# Peptidylprolyl isomerase (LOC107050883), Gallus gallus

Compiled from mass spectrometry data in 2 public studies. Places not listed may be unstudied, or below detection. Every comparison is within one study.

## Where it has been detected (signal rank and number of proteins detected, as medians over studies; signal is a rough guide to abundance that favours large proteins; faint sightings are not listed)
* chondrogenic micromass culture — rank 2900 of 5900 (1 study)

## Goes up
* day 15 vs day 1 of chondrogenic culture [chondrogenic micromass cultures from chicken embryonic limb bud chondroprogenitor cells]: 1.6x (n=3)
* day 6 vs day 1 of chondrogenic culture [chondrogenic micromass cultures from chicken embryonic limb bud chondroprogenitor cells]: 1.5x (n=3)

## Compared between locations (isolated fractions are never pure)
* migrasomes (collagen) vs cell body [Gallus gallus embryo cells]: 2.8x higher (n=3)
* migrasomes (trypsin) vs cell body [Gallus gallus embryo cells]: 2.6x higher (n=2)